MID1IP1 – Mid1-interacting protein 1 in Homo sapiens

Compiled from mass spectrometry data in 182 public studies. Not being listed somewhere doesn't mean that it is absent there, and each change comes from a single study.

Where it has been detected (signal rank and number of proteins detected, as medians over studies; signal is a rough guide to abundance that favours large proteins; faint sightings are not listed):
  SEM cells [no. 1500 of 8100 (1 study)]
  hepatic progenitor cells [no. 1100 of 3400 (1 study)]
  Huh1 cells [no. 1700 of 5900 (2 studies, 1600 to 1700)]
  MAST109 cells [no. 2100 of 8700 (1 study)]
  Mast97 cells [no. 2100 of 8700 (1 study)]
  KCNR cells [no. 2200 of 8700 (1 study)]
  hepatocyte-like cells [no. 1600 of 3300 (1 study)]
  cultured breast cell line [no. 2400 of 6900 (1 study)]
  motor cortex [no. 1600 of 3000 (1 study)]
  adipocytes [no. 1800 of 3000 (1 study)]
  1321N1 cells [no. 3400 of 11000 (1 study)]
  neutrophils [no. 1600 of 2500 (1 study)]
  colorectal cancer organoids [no. 2700 of 6400 (1 study)]
  induced hepatocytes [no. 2600 of 5900 (1 study)]
  LNCaP cells [no. 3000 of 7800 (2 studies, 2700 to 3300)]
  Huh7 cells [no. 3300 of 9000 (4 studies, 2700 to 4200)]
  iPSC-derived cardiomyocyte differentiation culture [no. 2400 of 4400 (1 study)]
  cultured adipocytes [no. 2800 of 6000 (1 study)]
  induced pluripotent stem cells [no. 3300 of 7800 (10 studies, middle half 1900 to 3600)]
  SK-N-BE(2)-C cells [no. 2600 of 4700 (1 study)]
  HAP1 cells [no. 3200 of 7100 (7 studies, 2300 to 3800)]
  germinal vesicle oocytes [no. 3000 of 6000 (1 study)]
  K562 cells [no. 3300 of 6900 (11 studies, middle half 2900 to 4200)]
  Huh7 cells (Homo sapiens with Severe acute respiratory syndrome coronavirus 2) [no. 3600 of 7600 (1 study)]
  H9 embryonic stem cells [no. 2800 of 4600 (1 study)]
  Ramos cells [no. 3500 of 6700 (2 studies, 3200 to 3700)]
  AML cells [no. 3200 of 5700 (1 study)]
  A549-hACE2 cells (Homo sapiens with Severe acute respiratory syndrome coronavirus 2) [no. 3500 of 6700 (1 study)]
  prostate cancer cells [no. 3300 of 5800 (2 studies, 1100 to 5500)]
  A549 cells (Homo sapiens with Influenza A virus) [no. 3700 of 7300 (2 studies, 3200 to 4300)]
  Jurkat cells [no. 3800 of 7500 (5 studies, 2300 to 3900)]
  HaCaT cells [no. 4100 of 8400 (1 study)]
  embryonic stem cells [no. 4100 of 8100 (4 studies, 2500 to 6300)]
  melanoma cells [no. 4000 of 7400 (1 study)]
  MOLT-4 cells [no. 3300 of 5000 (1 study)]
  OVCAR-8 cells [no. 3600 of 6000 (1 study)]
  HT-29 cells [no. 4300 of 8300 (2 studies, 2500 to 6100)]
  A549-hACE2 cells [no. 3900 of 6700 (1 study)]
  K029A cells [no. 3900 of 6600 (1 study)]
  stem cell-derived cerebral organoids [no. 3600 of 5600 (1 study)]
  HCT116 cells [no. 3900 of 6700 (12 studies, middle half 3300 to 4300)]
  A549-ACE2 cells (Homo sapiens with Severe acute respiratory syndrome coronavirus 2) [no. 3600 of 5700 (1 study)]
  BT-474 cells [no. 3700 of 5800 (2 studies, 3200 to 4200)]
  U2OS cells [no. 4200 of 7400 (1 study)]
  A549-ACE2 cells (Homo sapiens with Severe acute respiratory syndrome-related coronavirus) [no. 3700 of 5700 (1 study)]
  Panc 10.05 cells [no. 3600 of 5500 (1 study)]
  OPM-2 cells [no. 4500 of 8100 (1 study)]
  A549-ACE2 cells [no. 3700 of 5400 (2 studies, 3400 to 3900)]
  HMC3 cells [no. 4500 of 8200 (1 study)]
  SW620 cells [no. 4400 of 7900 (1 study)]
  colon cancer cells [no. 3900 of 6100 (1 study)]
  HEK293T cells [no. 4300 of 7400 (8 studies, middle half 3500 to 4600)]
  MCF10A cells [no. 4000 of 6500 (2 studies, 3400 to 4700)]
  HEK293 cells [no. 4600 of 8200 (7 studies, 3800 to 5300)]
  SK-BR-3 cells [no. 3800 of 5700 (2 studies, 3700 to 3900)]
  293T cells (Homo sapiens with Severe acute respiratory syndrome coronavirus 2) [no. 4400 of 7600 (1 study)]
  pluripotent stem cells [no. 3900 of 5600 (1 study)]
  293T cells [no. 4500 of 7600 (1 study)]
  HepG2 cells [no. 4600 of 8000 (4 studies, 3200 to 5100)]
  A549 cells [no. 4600 of 7900 (9 studies, middle half 4100 to 4800)]
  D283 Med cells [no. 5100 of 9600 (1 study)]
  T47D cells [no. 3900 of 5600 (1 study)]
  Hep3B2.1-7 cells [no. 4200 of 6600 (1 study)]
  MCF7 cells [no. 4700 of 8000 (3 studies, 4200 to 5300)]
  PL-21 cells [no. 4000 of 5700 (1 study)]
  RS4;11 cells [no. 4000 of 5800 (1 study)]
  A431 cells [no. 4700 of 8000 (2 studies, 4700 to 4800)]
  NALM-6 cells [no. 4800 of 8100 (1 study)]
  PSN1 cells [no. 5100 of 8900 (1 study)]
  SH-SY5Y cells [no. 4900 of 8100 (4 studies, 2300 to 5300)]
  DLD-1 cells [no. 5300 of 9300 (2 studies, 4700 to 5900)]
  SW1463 cells [no. 5100 of 8600 (1 study)]
  embryoid bodies [no. 5400 of 9500 (1 study)]
  SK-MEL-28 cells [no. 5800 of 11000 (1 study)]
  OV81.2 cells [no. 4700 of 7200 (1 study)]
  HFFF-TERT fibroblasts (Homo sapiens with human cytomegalovirus) [no. 4800 of 7300 (1 study)]
  foreskin fibroblasts [no. 5300 of 9000 (1 study)]
  LS180 cells [no. 5900 of 11000 (1 study)]
  colon organoids [no. 4700 of 6800 (1 study)]
  hTERT RPE-1 cells [no. 4800 of 7100 (1 study)]
  MDA-MB-468 cells [no. 5200 of 8200 (2 studies, 3500 to 6900)]
  lymphoma cell lines [no. 5500 of 9100 (1 study)]
  U-87 MG cells [no. 5000 of 7400 (1 study)]
  SW480 cells [no. 5400 of 8500 (2 studies, 4600 to 6200)]
  MOLM-13 cells [no. 5200 of 7600 (2 studies, 4100 to 6200)]
  SNU-C5 cells [no. 5500 of 8000 (1 study)]
  SNU-C5 cells (Homo sapiens with Escherichia coli) [no. 6100 of 9100 (1 study)]
  A375 cells [no. 6000 of 9000 (1 study)]
  NCI-H660 cells [no. 6400 of 9500 (1 study)]
  Merkel cell carcinoma xenograft tumor (Homo sapiens with Mus musculus) [no. 7100 of 11000 (1 study)]

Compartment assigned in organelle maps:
  cytosol [NCI-H2009 cells, NCI-H727 cells, HEK293 cells, SGBS adipocytes, SGBS preadipocytes, A549 cells]

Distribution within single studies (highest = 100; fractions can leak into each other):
  haematopoietic and lymphoid cancer cell lines 100, liver cancer cell lines 80, stomach cancer cell lines 61, prostate cancer cell lines 58, down to soft tissue cancer cell lines 18
  embryonic stem cells 100, embryoid bodies 50, foreskin fibroblasts 48
  embryonic stem cells 100, embryoid bodies 37, foreskin fibroblasts 31
  Jurkat cells 100, HEK293T cells 74, CAL-33 cells 74, SK-N-AS cells 34
  HuH-1 cells 100, Huh7 cells 32, PLC/PRF/5 cells 10, HLE cells 7, down to HepG2 cells 1

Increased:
  human 22Rv1 prostate cancer cells vs human RWPE-1 benign prostate epithelial cells; 22Rv1 prostate cancer cells vs benign RWPE-1 cells, both in MEM: 1.8x (n=3)
  primary B cells isolated from human peripheral blood and cultured; EBV infection (2 days) vs uninfected: 2.7x (n=3)
  primary B cells isolated from human peripheral blood and cultured; EBV infection (4 days) vs uninfected: 2.4x (n=3)
  primary B cells isolated from human peripheral blood and cultured; EBV infection (7 days) vs uninfected: 2.7x (n=3)
  primary B cells isolated from human peripheral blood and cultured; EBV infection (14 days) vs uninfected: 3.4x (n=3)
  primary B cells isolated from human peripheral blood and cultured; EBV infection (28 days) vs uninfected: 3.4x (n=3)
  chromatin fraction of human BLaER1 cells; 24 h after induction vs uninduced, both DMSO vehicle: 2.2x (n=3)
  human BT474 breast cancer cells; 20 µM E2 vs untreated: 2.3x (n=4)
  adipocytes differentiated in culture from stromal vascular fraction cells of human subcutaneous adipose tissue; rosiglitazone vs solvent control: 9.4x (n=7)
  human HCT116 cells with auxin-inducible degron-tagged UPF1; auxin-induced UPF1 depletion (12 h) vs DMSO: 2.1x (n=3)
  human HCT116 cells with auxin-inducible degron-tagged UPF1; auxin-induced UPF1 depletion (15 h) vs DMSO: 3x (n=5)
  human HCT116 cells with auxin-inducible degron-tagged UPF1; auxin-induced UPF1 depletion (18 h) vs DMSO: 2.8x (n=5)
  human HCT116 cells with auxin-inducible degron-tagged UPF1; auxin-induced UPF1 depletion (24 h) vs DMSO: 2.4x (n=4)
  human HEK293T cells; cysteine-free vs cysteine-containing medium, non-targeting siRNA: 2.3x (n=3)
  human HEK293T cells; cysteine-free vs cysteine-containing medium, LRRC58 siRNA: 2.1x (n=3)
  proliferative early-passage human IMR90 lung fibroblasts; serum starvation (0.01% FBS, 1 day) vs complete medium: 2.1x (n=3)
  proliferative early-passage human IMR90 lung fibroblasts; hydrogen peroxide (2 h, lysed 24 h later) vs untreated: 1.5x (n=3)
  human induced pluripotent stem cells 201B7 vs human dermal fibroblasts HDF1388 in culture; iPSC 201B7 vs parental dermal fibroblasts: 12x (n=3)
  human K029A melanoma cells; pitavastatin plus GGPP vs pitavastatin alone, in BRAF-inhibitor resistant cells: 1.4x (n=3)
  human LM3 hepatocellular carcinoma cells; MALAT1 knockdown vs negative control: quantified only in MALAT1 knockdown (n=3)
  human LNCaP prostate cancer cells vs human RWPE-1 benign prostate epithelial cells; LNCaP prostate cancer cells vs benign RWPE-1 cells, both in MEM: 3.1x (n=3)
  human MCF7 breast cancer cells; long-term estrogen-deprived (LTED) vs parental, both serum-starved and unstimulated: 5x (n=3)
  human MCF7 breast cancer cells; long-term estrogen-deprived (LTED) cells in their own estrogen-free medium vs parental cells in normal medium: 3.7x (n=3)
  human MCF7 breast cancer cells; long-term estrogen deprivation vs parental regular medium: 3.3x (n=3)
  human MP41 uveal melanoma cells expressing Cas9 with a doxycycline-inducible CDS2 sgRNA; doxycycline-induced CDS2 knockout vs DMSO vehicle: 1.9x (n=3)
  human OMM2.5 uveal melanoma cells expressing Cas9 with a doxycycline-inducible CDS2 sgRNA; doxycycline-induced CDS2 knockout vs DMSO vehicle: 2.7x (n=3)
  human OPM2 multiple myeloma cells; 3 nM carfilzomib (16 h) vs DMSO: 1.5x (n=3)
  pancreatic cells differentiated in vitro from human embryonic stem cell line HUES8; day 59 duct-like organoids vs day 13 pancreatic progenitors: 1.5x (n=3)
  human U2OS cells; EL133 vs DMSO: 1.8x (n=4)
  human VCaP prostate cancer cells after 2 days in hormone-deprived medium; 1 nM R1881 for 28 h vs DMSO: 1.5x (n=3)

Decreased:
  human A375 melanoma cells; riboflavin-deficient vs 1 µM riboflavin medium, 96 h: 2.4x (n=5)
  human A375 melanoma cells; riboflavin-deficient vs 1 µM riboflavin medium, 144 h: quantified only in riboflavin 144 h (n=5)
  human A549 lung epithelial cells; A. baumannii outer membrane vesicles (100 μg/ml, 3 h) vs PBS: 2.4x (n=5)
  human A549 lung carcinoma cells; cisplatin vs dimethylformamide vehicle: 1.7x (n=5)
  human A549-ACE2 cells; SARS-CoV-2 infection (24 h) vs mock: 2.2x (n=4)
  10-week cortical organoids differentiated from human induced pluripotent stem cells vs human induced pluripotent stem cells (UCLiOO017-A-1 line); cortical organoids (IDMA medium) vs undifferentiated iPSCs: quantified only in iPSC (n=3)
  cultured human cells; covalent PIN1 inhibitor CL71 vs DMSO: 1.4x (n=2)
  human D425 medulloblastoma cells; C7 (10 µM, 1 h) vs DMSO, both stimulated with bFGF: 1.4x (n=3)
  embryoid bodies differentiated from human hi12 iPSCs vs human hi12 induced pluripotent stem cells; embryoid bodies vs iPSCs: 2.1x (n=3)
  embryoid bodies differentiated from human H9 embryonic stem cells vs human H9 embryonic stem cells; embryoid body differentiation vs undifferentiated stem cells: 2x (n=3)
  embryoid bodies differentiated from human HS980 embryonic stem cells vs human HS980 embryonic stem cells; embryoid body differentiation vs undifferentiated stem cells: 2.7x (n=3)
  human fibroblast cells; Sendai virus (8 h) vs uninfected: 1.5x (n=2)
  patient-derived GNS166 glioma stem cells cultured as adherent neural stem cell cultures; 5 µM FRB44 vs untreated: 1.6x (n=4)
  human HCCLM3 hepatocellular carcinoma cells; TGFB1 (10 ng/mL, 48 h) vs untreated: 2.1x (n=3)
  human HEK293T cells; chronic heat stress 39 °C for 4 days vs 37 °C, wild type: 2.3x (n=3)
  human HEK293T cells; chronic heat stress 39 °C for 1 day vs 37 °C, Hsp90α knockout: 5.2x (n=3)
  human HEK293T cells; chronic heat stress 39 °C for 4 days vs 37 °C, Hsp90α knockout: 5.1x (n=3)
  human HEK293T cells; chronic heat stress 39 °C for 1 day vs 37 °C, Hsp90β knockout: 3.8x (n=3)
  human HEK293T cells; chronic heat stress 39 °C for 4 days vs 37 °C, Hsp90β knockout: 2.8x (n=3)
  human HEK293T cells; DMAC1 knockout vs wild type: quantified only in wild type (n=3)
  human HEK293T cells; MLN4924 vs DMSO in complete medium: 1.7x (n=4)
  human induced pluripotent stem cells undergoing hepatogenic differentiation; day 12 of hepatogenic differentiation vs day 0 undifferentiated: 1.8x (n=4)
  hepatic progenitor cells (day 9 of differentiation) derived from human embryonic stem cells; HNF4A DNA-binding domain deletion vs wild type, at day 9: 1.7x (n=4)
  immature hepatocytes (day 16 of differentiation) derived from human embryonic stem cells; HNF4A DNA-binding domain deletion vs wild type, at day 16: quantified only in Day 16 WT (n=4)
  human Huh7.5 hepatoma cells transduced with lentivirus; Zika virus infection vs mock, in empty-vector control cells: quantified only in control mock (n=4)
  human Huh7.5 hepatoma cells transduced with lentivirus; dengue virus 2 infection vs mock, in empty-vector control cells: quantified only in control mock (n=5)
  NP-40-soluble fraction of human IMR90 lung fibroblasts; replicative senescent vs proliferative: 1.7x (n=4)
  NP-40-soluble fraction of human IMR90 lung fibroblasts; replicative senescent vs proliferative, both ATP-supplemented: 1.8x (n=4)
  proliferative early-passage human IMR90 lung fibroblasts; DMAG-17 (3 days) vs untreated: 3.8x (n=3)
  human hiPSC-derived Ngn2-induced neurons vs human hiPSCs; Ngn2-induced neurons (18 days) vs hiPSCs: 57x (n=2)
  human iPSC-derived NGN2-induced glutamatergic neurons; differentiation time point 10 vs time point 1: 8.9x (n=2)
  H9 human embryonic stem cells differentiating into induced neurons by NGN2 induction; day 1 vs day 0 of neuronal differentiation: 2.2x (n=2)
  H9 human embryonic stem cells differentiating into induced neurons by NGN2 induction; day 2 vs day 0 of neuronal differentiation: 7.2x (n=2)
  H9 human embryonic stem cells differentiating into induced neurons by NGN2 induction; day 4 vs day 0 of neuronal differentiation: 19x (n=2)
  H9 human embryonic stem cells differentiating into induced neurons by NGN2 induction; day 6 vs day 0 of neuronal differentiation: 33x (n=2); this study has 3 more such comparisons
  human iPSC-derived cardiomyocytes; day 60 vs day 5 of maturation, wild type: quantified only in WT day 5 (n=3)
  human induced pluripotent stem cells differentiated into keratinocytes in culture; day 17 of differentiation vs day 0: quantified only in Day 0 (n=5)
  human NGN3-inducible iPSC-derived neurons (NGN3m line) differentiated in culture; day 1 vs day 0 of doxycycline-induced NGN3 differentiation: 2x (n=3)
  human Ff-I01 iPSCs differentiated into hepatocyte-like cells in 2D culture; day 7 of differentiation vs day 0 iPSCs: 3.6x (n=3)
  human Ff-I01 iPSCs differentiated into hepatocyte-like cells in 2D culture; day 9 of differentiation vs day 0 iPSCs: 3.8x (n=3)
  human Ff-I01 iPSCs differentiated into hepatocyte-like cells in 2D culture; day 11 of differentiation vs day 0 iPSCs: 1.9x (n=3)
  human Ff-I01 iPSCs differentiated into hepatocyte-like cells in 2D culture; day 17 of differentiation vs day 0 iPSCs: 3.3x (n=2)
  human Ff-I01 iPSCs differentiated into hepatocyte-like cells in 2D culture; day 21 of differentiation vs day 0 iPSCs: 2x (n=3)
  human JMSU1 bladder cancer cells; erdafitinib-resistant vs parental: 2.5x (n=3)
  human K029A melanoma cells; chronic BRAF-inhibitor resistant vs parental, both DMSO-treated: 1.5x (n=3)
  immortalized human KM155C25 skeletal muscle satellite cells; differentiation day 1 (24 h) vs proliferating myoblasts (day -1): 1.5x (n=3)
  human LNCaP cells; compound T (48 h) vs DMSO: 16x (n=3)
  human MCF10A cells; TGF-β1 (10 days) vs untreated: 1.4x (n=2)
  human MCF7 breast cancer cells; STARD7 shRNA knockdown vs control shRNA: 1.9x (n=3)
  human MCF7 breast cancer cells; tamoxifen-resistant (TAMR) vs parental, both serum-starved and unstimulated: quantified only in parental 0 min (n=3)
  human NCI-H1944 lung adenocarcinoma cells; IFN-γ (24 h) vs no IFN-γ, both with PTP4A1 siRNA: 1.5x (n=3)
  human NCI-H660 cells; compound T (48 h) vs DMSO: 1.7x (n=3)
  human OCI-Ly18 diffuse large B cell lymphoma cells; DOT1L inhibitor plus EZH2 inhibitor vs DMSO: 1.9x (n=4)
  human PANC-1 pancreatic cancer cells; PRLX-93936 (500 nM, 10 h) vs DMSO: 2.3x (n=3)
  human PaTu-8902 pancreatic cancer cells; 500 nM brequinar (24 h) vs DMSO: 2.1x (n=3)
  human PaTu-8902 pancreatic cancer cells; 5 uM brequinar (24 h) vs DMSO: 2.4x (n=3)
  human PaTu-8988T pancreatic cancer cells; 500 nM brequinar (24 h) vs DMSO: 1.5x (n=3)
  human PaTu-8988T pancreatic cancer cells; 5 uM brequinar (24 h) vs DMSO: 1.4x (n=3)
  human SEM B-cell acute lymphoblastic leukemia cells carrying an auxin-inducible degron on CTCF; CTCF degradation by IAA (24 h) vs untreated: 1.3x (n=3)
  human SEM B-cell acute lymphoblastic leukemia cells carrying an auxin-inducible degron on CTCF; CTCF degradation by IAA (48 h) vs untreated: 1.8x (n=3)
  in vitro differentiated human SGBS adipocytes; 10 µM TBBPA vs DMSO (4 days): 4.2x (n=4)
  in vitro differentiated human SGBS adipocytes; 10 µM TCBPA vs DMSO (4 days): 3.5x (n=4)
  in vitro differentiated human SGBS adipocytes; 10 µM TBBPA vs DMSO (8 days): 7.5x (n=4)
  in vitro differentiated human SGBS adipocytes; 10 µM TCBPA vs DMSO (8 days): 4.4x (n=4)
  human SK-HEP-1 hepatocellular carcinoma cells; 3D culture vs 2D culture: 1.8x (n=4)
  human pluripotent stem cells differentiating into cerebral organoids; 4 days vs 0 min of differentiation: 1.4x (n=4)
  human pluripotent stem cells differentiating into cerebral organoids; 8 days vs 0 min of differentiation: 1.5x (n=4)
  human SU-DHL-6 diffuse large B cell lymphoma cells; DOT1L inhibitor plus EZH2 inhibitor vs DMSO: 1.7x (n=4)
  human SW1222 colorectal cancer cells; hypoxia vs normoxia, both at pH 7.4: 1.8x (n=3)
  human SW1222 colorectal cancer cells; hypoxia vs normoxia, both at pH 6.4: 4x (n=3)
  human SW1222 colorectal cancer cells; acidic pH 6.4 vs pH 7.4, both in hypoxia: 2.8x (n=3)
  PMA-differentiated human THP-1 macrophages; MVA infection (4 h) vs mock-infected (4 h): 2.5x (n=2)
  PMA-differentiated human THP-1 macrophages; MVA infection (12 h) vs mock-infected (12 h): 14x (n=2)
  PMA-differentiated human THP-1 macrophages; MVA infection with cytosine arabinoside (12 h) vs mock-infected (12 h): 12x (n=2)
  PMA-differentiated human THP-1 macrophages; heat-inactivated MVA (12 h) vs mock-infected (12 h): 3.5x (n=2)
  human U1 promonocytic cells latently infected with HIV-1; DON plus prostratin vs untreated: 1.5x (n=3)
  human U251 glioblastoma cells under continuous temozolomide treatment; temozolomide for 13 days vs untreated: 1.6x (n=5)
  human U937 promonocytic cells; prostratin vs untreated: 1.5x (n=3)
  human U937 promonocytic cells; DON vs untreated: 1.7x (n=3)
  human U937 promonocytic cells; DON plus prostratin vs untreated: 2.1x (n=3)

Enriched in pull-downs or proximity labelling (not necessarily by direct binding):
  Strep-HA-tag pull-downs from doxycycline-induced human HEK293 Flp-In T-REx cells; C-terminally tagged UBASH3B pull-down vs GFP control pull-down: 2.6x (n=3)
  Strep/FLAG-tag pull-downs from human HEK293T cells; LCA5 pull-down vs RAF1 control pull-down, in Cas9 control cells: 2.2x (n=4)
  Strep/FLAG-tag pull-downs from human HEK293T cells; LCA5 pull-down vs RAF1 control pull-down, in TTC30B knockout cells: 5x (n=4)
  Strep/FLAG-tag pull-downs from human HEK293T cells; LCA5 pull-down vs RAF1 control pull-down, in TTC30A/B double knockout cells: 11x (n=4)
  streptavidin pull-downs of biotinylated proteins from human MCF-10A breast epithelial cells stably expressing BioID fusions; NEK5-BioID pull-down vs empty-vector BioID: quantified only in NEK5-BioID (n=3)
  anti-HA pull-downs from human MOLT4 cells transduced with empty vector or HA-tagged NUDCD3; HA-NUDCD3 G52D pull-down vs empty vector: 2x (n=2)
  streptavidin pull-downs from human NB4 promyelocytic leukemia cells differentiated with ATRA for 7 days; BirA-KINDLIN3 vs wild type, both without added biotin: 2x (n=3)

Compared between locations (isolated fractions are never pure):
  Homo sapiens; foreskin fibroblasts vs H9 embryonic stem cells: 2x lower (n=3)
  Homo sapiens; foreskin fibroblasts vs HS980 embryonic stem cells: 3.2x lower (n=3)
  Homo sapiens; hiPS cells vs HEK293 cells, both carrying inducible KRAB-dCas9: 4.3x higher (n=3)

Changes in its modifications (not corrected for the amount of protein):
  K173 ubiquitylation (diGly remnant) (Q9NPA3): human HAP1 cells; GCN2 knockout vs AAVS1 control, both treated with azacytidine (4 h): 2.6x lower (n=3)
  S79 phosphorylation (Q9NPA3): human DLD-1 cells; 10% serum (10 min) vs untreated: 5.5x lower (n=4)
  T67 phosphorylation (Q9NPA3): human skin-derived mast cells cultured from skin; SCF (8 min) vs untreated: quantified only in SCF 8 min (n=3)
  T67 phosphorylation (Q9NPA3): human skin-derived mast cells cultured from skin; SCF (30 min) vs untreated: quantified only in SCF 30 min (n=3)
  T67 phosphorylation (Q9NPA3): human skin-derived mast cells cultured from foreskin tissue; SCF (8 min) vs untreated: quantified only in SCF 8 min (n=3)
  T67 phosphorylation (Q9NPA3): human skin-derived mast cells cultured from foreskin tissue; SCF (30 min) vs untreated: quantified only in SCF 30 min (n=3)